== C26H6ORF125 Mitochondrial nucleoid factor 1, Gallus gallus ==

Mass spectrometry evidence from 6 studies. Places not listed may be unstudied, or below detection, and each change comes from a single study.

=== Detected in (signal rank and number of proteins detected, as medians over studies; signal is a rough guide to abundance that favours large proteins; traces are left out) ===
  chondrogenic micromass culture: rank 1200 of 5900 (1 study)
  brain: rank 2100 of 6300 (1 study)
  DT40 cells: rank 2900 of 6100 (1 study)
  liver: rank 2900 of 5300 (1 study)
  midbrain: rank 3400 of 5800 (1 study)

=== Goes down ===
  chondrogenic micromass cultures from chicken embryonic limb bud chondroprogenitor cells | day 15 vs day 1 of chondrogenic culture | 2.2-fold (n=3)
  chondrogenic micromass cultures from chicken embryonic limb bud chondroprogenitor cells | day 6 vs day 1 of chondrogenic culture | 3.3-fold (n=3)

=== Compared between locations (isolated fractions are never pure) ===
  Gallus gallus embryo cells | migrasomes (trypsin) vs cell body | 1.8-fold higher (n=2)